## SS4 Probable starch synthase 4, chloroplastic/amyloplastic, Arabidopsis thaliana [Q0WVX5]

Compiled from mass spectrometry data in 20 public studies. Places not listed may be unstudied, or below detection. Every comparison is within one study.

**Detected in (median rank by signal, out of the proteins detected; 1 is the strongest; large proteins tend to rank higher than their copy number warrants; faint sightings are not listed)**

• seedling [no. 2300 of 5800 (7 studies, 1100 to 3200)]
• shoot [no. 2300 of 5000 (2 studies, 1500 to 3200)]
• leaf [no. 2000 of 3500 (4 studies, 1600 to 2500)]
• whole plant [no. 2800 of 6500 (3 studies, 2500 to 6200)]
• seed [no. 3600 of 7800 (1 study)]
• root [no. 3900 of 6600 (3 studies, 2700 to 4500)]

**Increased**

• imbibed (48 h) vs after-ripened seeds, monosomal fraction [seeds of Arabidopsis thaliana accession Col-0]: 3.1x (n=3)
• imbibed (48 h) vs freshly harvested seeds, polysomal fraction [seeds of Arabidopsis thaliana accession Col-0]: 4.6x (n=3)
• clpc1 mutant vs wild type [seedlings of Arabidopsis thaliana Col-0]: 1.9x (n=3)
• 24 h white light vs 0 h (etiolated) [whole seedlings of Arabidopsis thaliana Col-0 grown 3 days in the dark]: 2.4x (n=3)
• 72 h white light vs 0 h (etiolated) [whole seedlings of Arabidopsis thaliana Col-0 grown 3 days in the dark]: 3.8x (n=3)
• 96 h white light vs 0 h (etiolated) [whole seedlings of Arabidopsis thaliana Col-0 grown 3 days in the dark]: 4x (n=3)

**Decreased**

• Cvi-0 vs Col-0, imbibed seeds, monosomal fraction [seeds of Arabidopsis thaliana accession Cvi-0 vs seeds of Arabidopsis thaliana accession Col-0]: 4.8x (n=3)
• Cvi-0 vs Col-0, imbibed seeds, polysomal fraction [seeds of Arabidopsis thaliana accession Cvi-0 vs seeds of Arabidopsis thaliana accession Col-0]: 3.6x (n=3)
• 150 mM NaCl for 2 days vs untreated, in Col-0 [seedlings of Arabidopsis thaliana Col-0]: 2.7x (n=3)
• nitrogen starvation vs control with nitrogen [Arabidopsis thaliana Col-0 plants]: 1.5x (n=4)
• nitrogen starvation vs control with nitrogen, in atg5 knockout [Arabidopsis thaliana plants]: 2.1x (n=4)
• nitrogen starvation vs control with nitrogen, in atg7 knockout [Arabidopsis thaliana plants]: 2.7x (n=4)
• nitrogen starvation vs control with nitrogen, in atg8 nine-gene mutant [Arabidopsis thaliana plants]: 1.6x (n=4)

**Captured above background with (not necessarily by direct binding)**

• Tic22-TurboID vs no TurboID, Col-0, normal light [streptavidin pull-downs of biotinylated proteins from leaves of Arabidopsis thaliana plants]: 11x (n=3)